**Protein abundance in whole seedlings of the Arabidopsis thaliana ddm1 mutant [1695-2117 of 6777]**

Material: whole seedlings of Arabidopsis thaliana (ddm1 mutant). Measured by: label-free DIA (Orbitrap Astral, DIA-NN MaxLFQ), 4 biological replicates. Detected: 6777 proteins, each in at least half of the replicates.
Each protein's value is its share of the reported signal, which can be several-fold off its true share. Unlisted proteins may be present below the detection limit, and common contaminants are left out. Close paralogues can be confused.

| Symbol | Protein | Amount (ppm) |
| --- | --- | --- |
| PP2AA1 | Serine/threonine-protein phosphatase 2A 65 kDa regulatory subunit A alpha isoform | 57 |
| PBC1 | Proteasome subunit beta type-3-A | 57 |
| At2g44210 | AT2G44210 protein | 57 |
| At3g16850 | Pectin lyase-like superfamily protein | 57 |
| FAD-OXR | Berberine bridge enzyme-like 22 | 57 |
| ACX1 | Peroxisomal acyl-coenzyme A oxidase 1 | 57 |
| TIC22 | Protein TIC 22, chloroplastic | 57 |
| PFP-BETA1 | Pyrophosphate--fructose 6-phosphate 1-phosphotransferase subunit beta 1 | 57 |
| GASA1 | Gibberellin-regulated protein 1 | 57 |
| FIP1 | GEM-like protein 1 | 57 |
| SRC2 | Protein SRC2 homolog | 57 |
| EXA1 | Protein ESSENTIAL FOR POTEXVIRUS ACCUMULATION 1 | 57 |
| SMD3B | Small nuclear ribonucleoprotein SmD3b | 57 |
| HCF173 | Protein HIGH CHLOROPHYLL FLUORESCENCE PHENOTYPE 173, chloroplastic | 57 |
| EX1 | Protein EXECUTER 1, chloroplastic | 57 |
| AGP31 | Non-classical arabinogalactan protein 31 | 57 |
| ATALBA2 | Alba DNA/RNA-binding protein | 57 |
| PER37 | Peroxidase 37 | 57 |
| RD19A | Cysteine protease RD19A | 57 |
| At1g73110 | Ribulose bisphosphate carboxylase/oxygenase activase, chloroplastic | 57 |
| F13I12.60 | Beta-D-glucan exohydrolase-like protein | 57 |
| RSZ22 | Serine/arginine-rich splicing factor RSZ22 | 57 |
| ACBP4 | Acyl-CoA-binding domain-containing protein 4 | 57 |
| ALDH10A8 | Aminoaldehyde dehydrogenase ALDH10A8, chloroplastic | 57 |
| DHQS | 3-dehydroquinate synthase, chloroplastic | 57 |
| SDR1 | (+)-neomenthol dehydrogenase | 57 |
| Mge2 | GrpE protein homolog 2, mitochondrial | 56 |
| CYP26-2 | Peptidyl-prolyl cis-trans isomerase CYP26-2, chloroplastic | 56 |
| MEE13.8 | P-loop containing nucleoside triphosphate hydrolases superfamily protein | 56 |
| SPP2 | Probable sucrose-phosphatase 2 | 56 |
| PBS1 | Serine/threonine-protein kinase PBS1 | 56 |
| PGL3 | 6-phosphogluconolactonase 3, chloroplastic | 56 |
| PMK | Phosphomevalonate kinase, peroxisomal | 56 |
| CLMP1 | Protein CLMP1 | 56 |
| GLDH | L-galactono-1,4-lactone dehydrogenase, mitochondrial | 56 |
| CBSX2 | CBS domain-containing protein CBSX2, chloroplastic | 56 |
| NTF2 | Nuclear transport factor 2 | 56 |
| LYM3 | LysM domain-containing GPI-anchored protein 3 | 56 |
| UGT89C1 | Flavonol 7-O-rhamnosyltransferase | 56 |
| At4g13360 | 3-hydroxyisobutyryl-CoA hydrolase-like protein 3, mitochondrial | 56 |
| MSI4 | WD-40 repeat-containing protein MSI4 | 56 |
| GRF4 | 14-3-3-like protein GF14 phi | 56 |
| RLK902 | Probable inactive receptor kinase RLK902 | 56 |
| EMB3004 | Bifunctional 3-dehydroquinate dehydratase/shikimate dehydrogenase, chloroplastic | 56 |
| PMD2 | Peroxisomal and mitochondrial division factor 2 | 56 |
| VTE1 | Tocopherol cyclase, chloroplastic | 55 |
| RPP2D | Large ribosomal subunit protein P2w | 55 |
| At5g14540 | AT5G14540 protein | 55 |
| At5g14450 | GDSL esterase/lipase At5g14450 | 55 |
| TPR1 | AT4G30480 protein | 55 |
| KAB1 | Probable voltage-gated potassium channel subunit beta | 55 |
| DAAT | D-amino-acid transaminase, chloroplastic | 55 |
| At4g13180 | AT4g13180/F17N18_70 | 55 |
| PP2AB1 | Serine/threonine protein phosphatase 2A 55 kDa regulatory subunit B alpha isoform | 55 |
| JAL22 | Jacalin-related lectin 22 | 55 |
| ATS3A | Embryo-specific protein ATS3A | 55 |
| At2g44310 | Calcium-binding EF-hand family protein | 55 |
| At3g03100 | Probable NADH dehydrogenase [ubiquinone] 1 alpha subcomplex subunit 12 | 55 |
| OEP80 | Outer envelope protein 80, chloroplastic | 55 |
| CCT1 | T-complex protein 1 subunit alpha | 55 |
| FTSH1 | ATP-dependent zinc metalloprotease FTSH 1, chloroplastic | 55 |
| AIP1-2 | Actin-interacting protein 1-2 | 55 |
| At1g68590 | Small ribosomal subunit protein cS23z | 55 |
| At3g57890 | TBCC domain-containing protein 1 | 55 |
| GEBPL | GLABROUS1 enhancer-binding protein-like | 55 |
| HAC1 | Protein HIGH ARSENIC CONTENT 1, mitochondrial | 55 |
| AOC4 | Allene oxide cyclase 4, chloroplastic | 55 |
| LTPG21 | Non-specific lipid transfer protein GPI-anchored 21 | 55 |
| CYT1 | Mannose-1-phosphate guanylyltransferase 1 | 55 |
| At4g12340 | AT4g12340/T4C9_180 | 55 |
| At4g31810 | Small ribosomal subunit protein mS47 | 54 |
| At3g11800 | Expp1 protein | 54 |
| ATX1 | Copper transport protein ATX1 | 54 |
| NAD7 | NADH dehydrogenase [ubiquinone] iron-sulfur protein 2 | 54 |
| CAD1 | Probable cinnamyl alcohol dehydrogenase 1 | 54 |
| CSY4 | Citrate synthase 4, mitochondrial | 54 |
| NOP5-2 | Probable nucleolar protein 5-2 | 54 |
| RSZ22A | Serine/arginine-rich splicing factor RSZ22A | 54 |
| TOL2 | TOM1-like protein 2 | 54 |
| At1g65270 | ER membrane protein complex subunit 10 | 54 |
| GGP1 | Gamma-glutamyl peptidase 1 | 54 |
| EIF4B1 | Eukaryotic translation initiation factor 4B1 | 54 |
| ARP7 | Actin-related protein 7 | 54 |
| FER4 | Ferritin-4, chloroplastic | 54 |
| At1g21670 | DPP6 amino-terminal domain protein | 54 |
| At5g11560 | ER membrane protein complex subunit 1 | 54 |
| At5g44380 | Berberine bridge enzyme-like 24 | 54 |
| RPL36AA | Large ribosomal subunit protein eL42z/eL42y | 54 |
| UBA2C | UBP1-associated protein 2C | 54 |
| At1g69510 | cAMP-regulated phosphoprotein 19-related protein | 53 |
| At1g64880 | At1g64880 | 53 |
| EMB1027 | Arginine--tRNA ligase, chloroplastic/mitochondrial | 53 |
| CBP1 | At2g28790 | 53 |
| MORF5 | Multiple organellar RNA editing factor 5, chloroplastic/mitochondrial | 53 |
| CML13 | Probable calcium-binding protein CML13 | 53 |
| ndhU | NAD(P)H-quinone oxidoreductase subunit U, chloroplastic | 53 |
| AGAL1 | Alpha-galactosidase 1 | 53 |
| RABE1D | Ras-related protein RABE1d | 53 |
| ARP4 | Actin-related protein 4 | 53 |
| PABN1 | Polyadenylate-binding protein 1 | 53 |
| OASC | Cysteine synthase, mitochondrial | 53 |
| ABCI7 | Protein ABCI7, chloroplastic | 53 |
| At3g26720 | Alpha-mannosidase At3g26720 | 53 |
| GAD1 | Glutamate decarboxylase 1 | 53 |
| At3g03980 | NADPH-dependent aldehyde reductase-like protein, chloroplastic | 53 |
| At2g36410 | Expressed protein | 53 |
| RBGD2 | Putative RNA-binding protein | 53 |
| At2g44920 | Thylakoid lumenal 15 kDa protein 1, chloroplastic | 52 |
| At5g17530 | phosphoglucomutase (alpha-D-glucose-1,6-bisphosphate-dependent) | 52 |
| CHLG | Chlorophyll synthase, chloroplastic | 52 |
| OEP163 | Outer envelope pore protein 16-3, chloroplastic/mitochondrial | 52 |
| DCP5 | Protein decapping 5 | 52 |
| ERF1-1 | Eukaryotic peptide chain release factor subunit 1-1 | 52 |
| T18D12_110 | Initiation factor 4F subunit (DUF1350) | 52 |
| RPL13AD | Large ribosomal subunit protein uL13w | 52 |
| At2g20360 | NADH dehydrogenase [ubiquinone] 1 alpha subcomplex subunit 9, mitochondrial | 52 |
| RP1 | Pyruvate, phosphate dikinase regulatory protein 1, chloroplastic | 52 |
| AT4TE09080.C__longsense__AT4TE09080.C.1: |  | 52 |
| At1g33810 | Zinc finger/BTB domain protein | 52 |
| CBR1 | NADH--cytochrome b5 reductase 1 | 52 |
| RPS30A | Small ribosomal subunit protein eS30z/eS30y/eS30x | 52 |
| FDC2 | Ferredoxin C 2, chloroplastic | 52 |
| At5g13560 | At5g13560 | 52 |
| At5g16730 | WEB family protein At5g16730, chloroplastic | 52 |
| UEV1D | Ubiquitin-conjugating enzyme E2 variant 1D | 52 |
| ADK2 | Adenylate kinase 3 | 52 |
| IMPA4 | Importin subunit alpha-4 | 52 |
| XIW1 | Serine-threonine kinase receptor-associated protein | 52 |
| RPS24B | Small ribosomal subunit protein eS24y | 51 |
| HISN1B | ATP phosphoribosyltransferase 2, chloroplastic | 51 |
| PEX11D | Peroxisomal membrane protein 11D | 51 |
| OCP3 | Protein OVEREXPRESSOR OF CATIONIC PEROXIDASE 3 | 51 |
| HOZ | Non-canonical heme oxygenase HOZ, chloroplastic | 51 |
| BUB3.1 | Mitotic checkpoint protein BUB3.1 | 51 |
| PHOS34 | Universal stress protein PHOS34 | 51 |
| CEP2 | KDEL-tailed cysteine endopeptidase CEP2 | 51 |
| LSM4 | Sm-like protein LSM4 | 51 |
| ORP3C | Oxysterol-binding protein-related protein 3C | 51 |
| APG3 | Peptide chain release factor APG3, chloroplastic | 51 |
| UGT88A1 | UDP-glycosyltransferase 88A1 | 51 |
| FTRC | Ferredoxin-thioredoxin reductase catalytic chain, chloroplastic | 51 |
| UBP14 | Ubiquitin carboxyl-terminal hydrolase 14 | 51 |
| PERK1 | Proline-rich receptor-like protein kinase PERK1 | 51 |
| TIF3H1 | Eukaryotic translation initiation factor 3 subunit H | 51 |
| At5g12950 | Proline-tRNA ligase (DUF1680) | 51 |
| At4g15610 | CASP-like protein 1D1 | 51 |
| CSN7 | COP9 signalosome complex subunit 7 | 51 |
| 4CL1 | 4-coumarate--CoA ligase 1 | 50 |
| RNP1 | Heterogeneous nuclear ribonucleoprotein 1 | 50 |
| TOL1 | TOM1-like protein 1 | 50 |
| BGAL6 | Beta-galactosidase 6 | 50 |
| At3g07195 | At3g07195 | 50 |
| DEK3 | DEK domain-containing chromatin-associated protein 3 | 50 |
| SDH2-1 | Succinate dehydrogenase [ubiquinone] iron-sulfur subunit 1, mitochondrial | 50 |
| PUMP1 | Mitochondrial uncoupling protein 1 | 50 |
| SR34A | Serine/arginine-rich splicing factor SR34A | 50 |
| PBD1 | Proteasome subunit beta type-2-A | 50 |
| SBT1.8 | Subtilisin-like protease SBT1.8 | 50 |
| At5g07830 | Heparanase-like protein 1 | 50 |
| DEK4 | DEK domain-containing chromatin-associated protein 4 | 50 |
| TMK3 | Receptor-like kinase TMK3 | 50 |
| At5g37475 | Eukaryotic translation initiation factor 3 subunit J | 50 |
| PNSL1 | Photosynthetic NDH subunit of lumenal location 1, chloroplastic | 50 |
| RPL35AD/RPL35AB | Large ribosomal subunit protein eL33x | 50 |
| BCA5 | Beta carbonic anhydrase 5, chloroplastic | 49 |
| RPN2 | Dolichyl-diphosphooligosaccharide--protein glycosyltransferase subunit 2 | 49 |
| LA1 | La protein 1 | 49 |
| TUBB8 | Tubulin beta-8 chain | 49 |
| At5g07340 | Calnexin homolog 2 | 49 |
| PAE11 | Pectin acetylesterase 11 | 49 |
| GSTU5 | Glutathione S-transferase U5 | 49 |
| TIC214 | Protein TIC 214 | 49 |
| FKBP20-2 | Peptidyl-prolyl cis-trans isomerase FKBP20-2, chloroplastic | 49 |
| RFS2 | Probable galactinol--sucrose galactosyltransferase 2 | 49 |
| ndhS | NAD(P)H-quinone oxidoreductase subunit S, chloroplastic | 49 |
| PURA1 | Transcription factor Pur-alpha 1 | 49 |
| RPL19C | Large ribosomal subunit protein eL19y | 49 |
| SCS | Calcium-binding EF-hand family protein | 49 |
| ATJ15 | Chaperone protein dnaJ 15 | 49 |
| ADPG2 | Polygalacturonase ADPG2 | 49 |
| DJA5 | AT4g39960/T5J17_130 | 49 |
| FKBP15-1 | Peptidyl-prolyl cis-trans isomerase FKBP15-1 | 49 |
| NOA1 | NO-associated protein 1, chloroplastic/mitochondrial | 49 |
| VSR1 | Vacuolar-sorting receptor 1 | 49 |
| GSL-OH | Probable 2-oxoacid dependent dioxygenase | 49 |
| At3g07810 | RNA-binding (RRM/RBD/RNP motifs) family protein | 49 |
| SCPL24 | Serine carboxypeptidase 24 | 49 |
| At2g02160 | Zinc finger CCCH domain-containing protein 17 | 49 |
| UBP6 | Ubiquitin carboxyl-terminal hydrolase 6 | 49 |
| At5g19230 | Uncharacterized GPI-anchored protein At5g19230 | 49 |
| DDB1A | DNA damage-binding protein 1a | 48 |
| XTH24 | Xyloglucan endotransglucosylase/hydrolase protein 24 | 48 |
| PTAC5 | Protein disulfide isomerase pTAC5, chloroplastic | 48 |
| PP2A4 | Serine/threonine-protein phosphatase PP2A-4 catalytic subunit | 48 |
| U2B'' | U2 small nuclear ribonucleoprotein B'' | 48 |
| THRRS | Threonine--tRNA ligase, mitochondrial 1 | 48 |
| At3g22845 | Transmembrane emp24 domain-containing protein p24beta3 | 48 |
| RAE1 | Protein RAE1 | 48 |
| HMGB4 | High mobility group B protein 4 | 48 |
| PP16-2 | 16 kDa phloem protein 2 | 48 |
| At5g58090 | Glucan endo-1,3-beta-glucosidase 6 | 48 |
| ACLB-2 | ATP-citrate synthase beta chain protein 2 | 48 |
| SKL2 | Probable inactive shikimate kinase like 2, chloroplastic | 48 |
| CLPT1 | ATP-dependent Clp protease ATP-binding subunit CLPT1, chloroplastic | 48 |
| At1g55160 | WAS/WASL-interacting family protein | 48 |
| HTH | Protein HOTHEAD | 47 |
| GDH1 | Glutamate dehydrogenase 1 | 47 |
| SLP1 | SPFH/Band 7/PHB domain-containing membrane-associated protein family | 47 |
| RGP5 | Probable UDP-arabinopyranose mutase 5 | 47 |
| ACLA-1 | ATP-citrate synthase alpha chain protein 1 | 47 |
| MIRO1 | Mitochondrial Rho GTPase 1 | 47 |
| At1g78260 | At1g78260 | 47 |
| BFA1 | Glutamate NMDA receptor subunit epsilon-1, putative (DUF3598) | 47 |
| At1g78150 | AT1G78150 protein | 47 |
| CID11 | Polyadenylate-binding protein-interacting protein 11 | 47 |
| CGE2 | GrpE protein homolog | 47 |
| At3g17940 | Aldose 1-epimerase | 47 |
| At3g13990 | AT3g13990/MDC16_11 | 47 |
| ISU1 | Iron-sulfur cluster assembly protein 1 | 47 |
| MCCB | Methylcrotonoyl-CoA carboxylase beta chain, mitochondrial | 47 |
| URH2 | Probable uridine nucleosidase 2 | 47 |
| AGT2 | Alanine--glyoxylate aminotransferase 2 homolog 1, mitochondrial | 47 |
| F24G16.140 | Uncharacterized protein F24G16.140 | 47 |
| RS2Z32 | Serine/arginine-rich splicing factor RS2Z32 | 47 |
| SWO1 | Protein SWOLLEN 1 | 47 |
| PDS | 15-cis-phytoene desaturase, chloroplastic/chromoplastic | 47 |
| STR16 | Thiosulfate sulfurtransferase 16, chloroplastic | 47 |
| UXS1 | UDP-glucuronic acid decarboxylase 1 | 46 |
| AXS1 | UDP-D-apiose/UDP-D-xylose synthase 1 | 46 |
| At5g42100 | Glucan endo-1,3-beta-glucosidase 10 | 46 |
| PRS4 | Ribose-phosphate pyrophosphokinase 4 | 46 |
| MES3 | Methylesterase 3 | 46 |
| RS2Z33 | Serine/arginine-rich splicing factor RS2Z33 | 46 |
| At4g12830 | AT4g12830/T20K18_180 | 46 |
| SBE2.2 | 1,4-alpha-glucan-branching enzyme 2-2, chloroplastic/amyloplastic | 46 |
| DRP2A | Dynamin-2A | 46 |
| GOS12 | Golgi SNAP receptor complex member 1-2 | 46 |
| BXL7 | Probable beta-D-xylosidase 7 | 46 |
| UGT74F2 | UDP-glycosyltransferase 74F2 | 46 |
| DDI1 | Protein DNA-DAMAGE INDUCIBLE 1 | 46 |
| PRP19B | Pre-mRNA-processing factor 19 homolog 2 | 46 |
| STIC2 | Nucleoid-associated protein At2g24020, chloroplastic | 46 |
| MTERF8 | Transcription termination factor MTERF8, chloroplastic | 46 |
| DGR1 | Protein DUF642 L-GALACTONO-1,4-LACTONE-RESPONSIVE GENE 1 | 46 |
| UFD1 |  | 46 |
| VSP3 | Acid phosphatase-like protein | 46 |
| MXF12.90 | Acyltransferase-like protein | 46 |
| PMI1 | Protein PLASTID MOVEMENT IMPAIRED 1 | 46 |
| NFYC4/NFYC1 | Nuclear transcription factor Y subunit C-4 | 46 |
| At5g55050 | GDSL esterase/lipase At5g55050 | 46 |
| At5g20200 | Nucleoporin-like protein | 46 |
| At1g66070 | Eukaryotic translation initiation factor 3 subunit J | 46 |
| CYP83B1 | Cytochrome P450 83B1 | 46 |
| PNSL4 | Photosynthetic NDH subunit of lumenal location 4, chloroplastic | 46 |
| HIR3 | Hypersensitive-induced response protein 3 | 46 |
| MRSA2 | Peptide methionine sulfoxide reductase A2 | 46 |
| SEC24A | Protein transport protein SEC24 A | 46 |
| MTG13.11 | Low-density receptor-like protein | 46 |
| At2g45640 | Histone deacetylase complex subunit SAP18 | 45 |
| At2g37690 | phosphoribosylaminoimidazole carboxylase | 45 |
| EPSPS | 3-phosphoshikimate 1-carboxyvinyltransferase | 45 |
| AT1TE55320.A__firstsense__AT1TE55320.A.5 |  | 45 |
| UBC4 | Ubiquitin-conjugating enzyme E2 4 | 45 |
| LRX4 | Leucine-rich repeat extensin-like protein 4 | 45 |
| COX5B-2 | Cytochrome c oxidase subunit 5b-2, mitochondrial | 45 |
| UEV1C | Ubiquitin-conjugating enzyme E2 variant 1C | 45 |
| CRRSP38 | Cysteine-rich repeat secretory protein 38 | 45 |
| SR45 | Serine/arginine-rich splicing factor SR45 | 45 |
| At5g44320 | Eukaryotic translation initiation factor 3 subunit D | 45 |
| LON2 | Lon protease homolog 2, peroxisomal | 45 |
| BOB1 | Protein BOBBER 1 | 45 |
| HER2 | GroES-like zinc-binding alcohol dehydrogenase family protein | 45 |
| FTSZ2-2 | Cell division protein FtsZ homolog 2-2, chloroplastic | 45 |
| NFS2 | Cysteine desulfurase 1, chloroplastic | 45 |
| BT1 | Adenine nucleotide transporter BT1, chloroplastic/mitochondrial | 45 |
| ECT2 | YTH domain-containing protein ECT2 | 45 |
| GSTL2 | Glutathione S-transferase L2, chloroplastic | 45 |
| PAP12 | Probable plastid-lipid-associated protein 12, chloroplastic | 45 |
| At5g03610 | GDSL esterase/lipase At5g03610 | 45 |
| At3g04780 | PITH domain-containing protein At3g04780 | 45 |
| SCL5 | Scarecrow-like protein 5 | 45 |
| YCF54 | Protein YCF54, chloroplastic | 45 |
| PICL | Myosin heavy chain, embryonic smooth protein | 45 |
| HST | Shikimate O-hydroxycinnamoyltransferase | 45 |
| ZHD1 | Zinc-finger homeodomain protein 1 | 45 |
| AHASS1 | Acetolactate synthase small subunit 1, chloroplastic | 45 |
| SPPA | Serine protease SPPA, chloroplastic | 45 |
| CCaP1 | Cytosolic calcium-binding protein 1 | 45 |
| IMPA1 | Importin subunit alpha-1 | 45 |
| At3g16530 | Lectin-like protein At3g16530 | 44 |
| ALDH12A1 | Delta-1-pyrroline-5-carboxylate dehydrogenase 12A1, mitochondrial | 44 |
| TIC22L | Protein TIC 22-like, chloroplastic | 44 |
| MJC20.18 | Uncharacterized protein At5g42070 | 44 |
| At5g27560 | DUF1995 domain protein, putative (DUF1995) | 44 |
| At1g52510 | Alpha/beta-Hydrolases superfamily protein | 44 |
| EPSIN1 | Clathrin interactor EPSIN 1 | 44 |
| SEC23F | Protein transport protein SEC23 F | 44 |
| APE1 | Acclimation of photosynthesis to environment | 44 |
| BSK5 | Serine/threonine-protein kinase BSK5 | 44 |
| ACIP1 | Ankyrin repeat 30A-like protein (DUF662) | 44 |
| At1g02020 | Nitroreductase family protein | 44 |
| SELO | Selenoprotein O | 44 |
| GAMMACA1 | Gamma carbonic anhydrase 1, mitochondrial | 44 |
| At1g04850 | F13M7.16 protein | 44 |
| PFP-ALPHA1 | Pyrophosphate--fructose 6-phosphate 1-phosphotransferase subunit alpha 1 | 44 |
| At3g21360 | Clavaminate synthase-like protein At3g21360 | 44 |
| NIFS1 | Cysteine desulfurase, mitochondrial | 44 |
| MOP9.8 | Dipeptidyl peptidase IV-like protein | 44 |
| SPS1 | Sucrose-phosphate synthase 1 | 44 |
| At4g39150 | AT4g39150/T22F8_50 | 44 |
| FKBP17-2 | Peptidyl-prolyl cis-trans isomerase FKBP17-2, chloroplastic | 44 |
| AHB2 | Anaerobic nitrite reductase AHB2 | 44 |
| OXP1 | 5-oxoprolinase 1 | 43 |
| PTAC10 | Protein PLASTID TRANSCRIPTIONALLY ACTIVE 10 | 43 |
| At4g05150 | AT4g05150/C17L7_70 | 43 |
| IGMT4 | Indole glucosinolate O-methyltransferase 4 | 43 |
| ROSY1 | MD-2-related lipid-recognition protein ROSY1 | 43 |
| MPK6 | Mitogen-activated protein kinase 6 | 43 |
| PAP4 | Probable plastid-lipid-associated protein 4, chloroplastic | 43 |
| At3g44620 | acid phosphatase | 43 |
| At1g63660 | GMP synthase [glutamine-hydrolyzing] | 43 |
| RZ1A | Glycine-rich RNA-binding protein RZ1A | 43 |
| At2g30695 | peptidylprolyl isomerase | 43 |
| DHS1 | Phospho-2-dehydro-3-deoxyheptonate aldolase 1, chloroplastic | 43 |
| At2g19870 | rRNA methyltransferase 1, mitochondrial | 43 |
| At5g02050 | At5g02050 | 43 |
| PTAC2 | Pentatricopeptide repeat-containing protein At1g74850, chloroplastic | 43 |
| F6I1.15 | At1g16880 | 43 |
| REC3 | Protein REDUCED CHLOROPLAST COVERAGE 3 | 43 |
| At5g59540 | 1-aminocyclopropane-1-carboxylate oxidase homolog 12 | 43 |
| CCR1 | Cinnamoyl-CoA reductase 1 | 43 |
| RHM3 | Trifunctional UDP-glucose 4,6-dehydratase/UDP-4-keto-6-deoxy-D-glucose 3,5-epimerase/UDP-4-keto-L-rhamnose-reductase RHM3 | 43 |
| At4g31340 | AT4G31340 protein | 43 |
| GSTU27 | Glutathione S-transferase U27 | 43 |
| ISPE | 4-diphosphocytidyl-2-C-methyl-D-erythritol kinase, chloroplastic | 43 |
| At1g14650 | Probable splicing factor 3A subunit 1 | 43 |
| CXE4 | Probable carboxylesterase 4, mitochondrial | 43 |
| LIP1 | Lipoyl synthase, mitochondrial | 43 |
| SNX1 | Sorting nexin 1 | 43 |
| F21O3.19 | 2Fe-2S ferredoxin-like superfamily protein | 43 |
| NFYC9 | Nuclear transcription factor Y subunit C-9 | 42 |
| At1g71840 | Transducin family protein / WD-40 repeat family protein | 42 |
| HP30-2 | Chloroplastic import inner membrane translocase subunit HP30-2 | 42 |
| At1g35420 | Carboxymethylenebutenolidase homolog | 42 |
| KETCH1 | ARM repeat superfamily protein | 42 |
| CGR2 | Probable pectin methylesterase CGR2 | 42 |
| VIP3 | WD repeat-containing protein VIP3 | 42 |
| VHA-H | V-type proton ATPase subunit H | 42 |
| rpoA | DNA-directed RNA polymerase subunit alpha | 42 |
| VIK | Serine/threonine-protein kinase VIK | 42 |
| At2g25830 | Probable transcriptional regulatory protein At2g25830 | 42 |
| CRK29 | Cysteine-rich receptor-like protein kinase 29 | 42 |
| At2g25355 | Ribosomal RNA-processing protein 40 | 42 |
| DAP1 | AT5g60160/f15l12_20 | 42 |
| ATP4 | ATP synthase protein MI25 | 42 |
| MAP70.1 | Microtubule-associated protein 70-1 | 42 |
| XTH4 | Xyloglucan endotransglucosylase/hydrolase protein 4 | 42 |
| AT2S1 | 2S seed storage protein 1 | 42 |
| At4g29590 | S-adenosyl-L-methionine-dependent methyltransferases superfamily protein | 42 |
| At1g32220 | Uncharacterized protein At1g32220, chloroplastic | 42 |
| STR4A | Rhodanese-like domain-containing protein 4A, chloroplastic | 42 |
| At1g72550 | Phenylalanine--tRNA ligase beta subunit, cytoplasmic | 42 |
| T19K24.17 | Molybdenum cofactor sulfurase family protein | 42 |
| GLCNAC1PUT1 | UDP-N-acetylglucosamine diphosphorylase 1 | 42 |
| ABCB28 | ABC transporter B family member 28 | 42 |
| NOP56 | Nucleolar protein 56 | 42 |
| TAF15B | Transcription initiation factor TFIID subunit 15b | 42 |
| SBTI1.1 | Subtilisin-like protease SBT1.1 | 42 |
| ECR1 | NEDD8-activating enzyme E1 catalytic subunit | 42 |
| LIL3.1 | Light-harvesting complex-like protein 3 isotype 1, chloroplastic | 42 |
| At3g26760 | Alcohol dehydrogenase-like protein | 41 |
| ELF5A-3 | Eukaryotic translation initiation factor 5A-3 | 41 |
| GPP2 | (DL)-glycerol-3-phosphatase 2 | 41 |
| RBP45A | Polyadenylate-binding protein RBP45A | 41 |
| ABCG36 | ABC transporter G family member 36 | 41 |
| RGLG4 | E3 ubiquitin-protein ligase RGLG4 | 41 |
| F14P3.15 | Eukaryotic translation initiation factor 3 subunit M | 41 |
| At2g35810 | Ureidoglycolate hydrolase | 41 |
| At5g53850 | Probable bifunctional methylthioribulose-1-phosphate dehydratase/enolase-phosphatase E1 | 41 |
| FER | Receptor-like protein kinase FERONIA | 41 |
| MSJ1.9 | 2-nitropropane dioxygenase-like protein | 41 |
| DRT102 | DNA damage-repair/toleration protein DRT102 | 41 |
| EIF5B1 | Eukaryotic translation initiation factor 5B | 41 |
| LYM2 | LysM domain-containing GPI-anchored protein 2 | 41 |
| LHCA6 | Photosystem I chlorophyll a/b-binding protein 6, chloroplastic | 41 |
| At2g30170 | Probable protein phosphatase 2C 26 | 41 |
| PER72 | Peroxidase 72 | 41 |
| At4g22320 | Golgin family A protein | 41 |
| AIG2B | Protein AIG2 B | 41 |
| RH50 | DEAD-box ATP-dependent RNA helicase 50 | 41 |
| At2g33845 | Expressed protein | 41 |
| TPS7 | Probable alpha,alpha-trehalose-phosphate synthase [UDP-forming] 7 | 41 |
| MAH20.13 | Pyruvate kinase | 41 |
| HO1 | Heme oxygenase 1, chloroplastic | 41 |
| SDH6 | Succinate dehydrogenase subunit 6, mitochondrial | 41 |
| PP2AA3 | Serine/threonine-protein phosphatase 2A 65 kDa regulatory subunit A gamma isoform | 41 |
| PVA42 | Vesicle-associated protein 4-2 | 41 |
| SCPL35 | Serine carboxypeptidase-like 35 | 41 |
| OST48 | Dolichyl-diphosphooligosaccharide--protein glycosyltransferase 48 kDa subunit | 41 |
| SYP22 | Syntaxin-22 | 41 |
| At2g34250 | AT2G34250 protein | 41 |
| RZ1C | Glycine-rich RNA-binding protein RZ1C | 41 |
| ABCE2 | ABC transporter E family member 2 | 41 |
| MRH10.6 | Gb|AAD20086.1 | 41 |
| GRP3S | Glycine-rich protein 3 short isoform | 41 |
| SDP | Nucleic acid-binding, OB-fold-like protein | 40 |
| At5g45950 | GDSL esterase/lipase At5g45950 | 40 |
| APX6 | Putative L-ascorbate peroxidase 6 | 40 |
| WDR5A | COMPASS-like H3K4 histone methylase component WDR5A | 40 |
| At5g16400 | Thioredoxin F2, chloroplastic | 40 |
| BSK7 | Serine/threonine-protein kinase BSK7 | 40 |
| At4g29680 | Alkaline-phosphatase-like family protein | 40 |
| HEXO1 | Beta-hexosaminidase 1 | 40 |
| FLU | Protein FLUORESCENT IN BLUE LIGHT, chloroplastic | 40 |
| rps15 | Small ribosomal subunit protein uS15c | 40 |
| VPS53 | Vacuolar protein sorting-associated protein 53 A | 40 |
| APT1 | Adenine phosphoribosyltransferase 1, chloroplastic | 40 |
| NAD-ME1 | NAD-dependent malic enzyme 1, mitochondrial | 40 |
| TPR3 | Tetratricopeptide repeat (TPR)-like superfamily protein | 40 |
| CCR4-4 | Carbon catabolite repressor protein 4 homolog 4 | 40 |
| ATMRK1 | non-specific serine/threonine protein kinase | 40 |
| NUP50A | Nuclear pore complex protein NUP50A | 40 |
| RABA1A | Ras-related protein RABA1a | 40 |